## SLC38A3 (Solute carrier family 38 member 3) in Sus scrofa

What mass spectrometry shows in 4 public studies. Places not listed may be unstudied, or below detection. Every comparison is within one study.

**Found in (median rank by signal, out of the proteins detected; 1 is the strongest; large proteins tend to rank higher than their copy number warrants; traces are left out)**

- liver: no. 2300 of 5600 (1 study)
- caudate nucleus: no. 3100 of 5100 (1 study)
- pancreas: no. 4300 of 6500 (2 studies, 4000 to 4700)